ABCB1 (Uncharacterized protein) in Bos taurus

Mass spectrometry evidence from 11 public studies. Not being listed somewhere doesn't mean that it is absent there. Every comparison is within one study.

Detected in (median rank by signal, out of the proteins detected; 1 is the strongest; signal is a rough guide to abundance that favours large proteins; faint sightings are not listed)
- 4-6 cell embryo	#140 of 1600 (1 study)
- embryo	#160 of 1700 (1 study)
- 8-12 cell embryo	#190 of 1600 (1 study)
- blastocyst	#320 of 2200 (2 studies, 190 to 460)
- oocytes	#270 of 840 (1 study)
- granulosa cells	#960 of 4100 (1 study)
- corpus luteum	#1200 of 1700 (1 study)
- cumulus cells	#1500 of 2100 (1 study)
- testis	#2200 of 4400 (1 study)
- sperm	#1700 of 2500 (1 study)
- rumen epithelium	#2000 of 3000 (1 study)

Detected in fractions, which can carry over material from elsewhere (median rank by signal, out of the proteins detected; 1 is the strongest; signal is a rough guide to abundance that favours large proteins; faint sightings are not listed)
- BL20 cells, extracellular vesicles (Bos taurus with Theileria annulata)	#100 of 810 (1 study)